Title: PC O-37:3

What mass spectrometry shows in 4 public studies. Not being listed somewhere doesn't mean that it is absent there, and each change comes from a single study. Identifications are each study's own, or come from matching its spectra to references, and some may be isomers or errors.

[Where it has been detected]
- MIA PaCa-2 cells (Homo sapiens): 1 study
- blood plasma (Mus musculus): 1 study
- lung (Mus musculus): 1 study

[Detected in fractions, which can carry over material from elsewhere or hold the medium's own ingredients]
- skeletal muscle, mitochondria (Mus musculus): 1 study